== Drosophila melanogaster QIL1, MICOS complex subunit MIC13 homolog QIL1 ==

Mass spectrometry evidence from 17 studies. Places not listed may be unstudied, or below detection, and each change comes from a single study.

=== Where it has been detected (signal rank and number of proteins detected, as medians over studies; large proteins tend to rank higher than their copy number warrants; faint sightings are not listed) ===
prepupa [rank 620 of 6900 (1 study)]
flight muscle [rank 650 of 2200 (1 study)]
whole body [rank 780 of 3100 (3 studies, 610 to 1000)]
head [rank 1000 of 4600 (4 studies, 280 to 1300)]
embryo [rank 620 of 1600 (1 study)]
female reproductive tract [rank 660 of 1700 (1 study)]
larva [rank 1300 of 5100 (2 studies, 790 to 1700)]
midgut [rank 1200 of 2400 (1 study)]
male accessory gland [rank 1100 of 1600 (1 study)]
testis [rank 2500 of 5700 (1 study)]
S2R+ cells [rank 2700 of 4200 (1 study)]

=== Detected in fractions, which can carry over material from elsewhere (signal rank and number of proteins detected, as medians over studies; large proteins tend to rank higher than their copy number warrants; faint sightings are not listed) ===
Kc167 cells, nucleus [rank 390 of 3600 (1 study)]
embryo, nucleus [rank 560 of 3600 (1 study)]

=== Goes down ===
P. entomophila infection (16 h) vs uninfected — dissected guts of adult female Drosophila melanogaster — 1.7-fold (n=5)
0 h RPF vs -4 h RPF — midguts of w1118 Drosophila melanogaster animals — 1.5-fold (n=4)